Yap1 Transcriptional coactivator YAP1, Rattus norvegicus

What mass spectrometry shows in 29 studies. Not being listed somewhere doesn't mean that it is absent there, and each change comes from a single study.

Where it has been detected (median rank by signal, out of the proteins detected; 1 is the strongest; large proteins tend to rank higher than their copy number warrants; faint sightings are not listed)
primitive heart tube | rank 1300 of 7100 (1 study)
heart primordium | rank 1300 of 7200 (1 study)
bone marrow mesenchymal stromal cells | rank 1700 of 7300 (1 study)
heart | rank 1200 of 3400 (6 studies, 520 to 2600)
Sertoli cells | rank 1500 of 4400 (1 study)
submandibular gland | rank 1700 of 4700 (1 study)
cardiac fibroblasts | rank 1400 of 2800 (1 study)
lung | rank 2100 of 5100 (3 studies, 1500 to 2500)
glomerulus | rank 2400 of 6200 (1 study)
heart ventricle | rank 1400 of 2100 (1 study)
liver | rank 1600 of 2600 (3 studies, 1500 to 1700)
cardiomyocytes | rank 2000 of 4200 (2 studies, 1700 to 2400)
spermatocytes | rank 2100 of 4300 (1 study)
kidney tubules | rank 2500 of 5900 (1 study)
astrocytes | rank 2000 of 3700 (1 study)
right atrium | rank 2600 of 5700 (1 study)
PC12 cells | rank 2200 of 3900 (1 study)
spermatids | rank 2500 of 4200 (1 study)
prostate | rank 2300 of 3900 (1 study)
testis | rank 2500 of 4200 (2 studies, 2000 to 3000)
left atrium | rank 2900 of 5600 (1 study)
kidney | rank 3100 of 6200 (4 studies, 1700 to 3500)
left ventricle | rank 3000 of 5400 (1 study)
heart left ventricle | rank 2500 of 3900 (1 study)
right ventricle | rank 3100 of 5300 (1 study)
atrial cardiomyocytes | rank 3000 of 4400 (1 study)
neurointermediate lobe of pituitary | rank 3900 of 7400 (2 studies, 3700 to 4100)
cerebellar white matter | rank 3400 of 4900 (1 study)

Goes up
rat RCS chondrosarcoma cells | Torin1 vs untreated, Tex264 knockout | 1.8-fold (n=4)

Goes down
angiotumoroids of primary rat breast tumor cells co-cultured with adipose-derived microvascular fragments in low-attachment culture vs spheroids of primary rat breast tumor cells grown in low-attachment culture | angiotumoroid (tumor cells plus microvascular fragments) vs tumor cell spheroid | 1.6-fold (n=4)

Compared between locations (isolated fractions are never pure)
Rattus norvegicus | skeletal muscle vs heart | 3.9-fold lower (n=8, technical repeats)

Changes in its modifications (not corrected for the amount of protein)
S112 phosphorylation (Q2EJA0): differentiated rat L6 myotubes | thapsigargin vs untreated | quantified only in thapsigargin (n=4)
S363 phosphorylation (Q2EJA0): differentiated rat L6 myotubes | TPA vs untreated | 3.8-fold higher (n=3)
S363 phosphorylation (Q2EJA0): differentiated rat L6 myotubes | hyperosmotic stress vs untreated | 8.8-fold higher (n=3)
S366 phosphorylation (Q2EJA0): differentiated rat L6 myotubes | DNP vs untreated | 2.8-fold higher (n=4)
S366 phosphorylation (Q2EJA0): differentiated rat L6 myotubes | TPA vs untreated | 2.3-fold higher (n=3)
S366 phosphorylation (Q2EJA0): differentiated rat L6 myotubes | hyperosmotic stress vs untreated | 5.4-fold higher (n=3)
S369 phosphorylation (Q2EJA0): differentiated rat L6 myotubes | hyperosmotic stress vs untreated | 5.4-fold higher (n=3)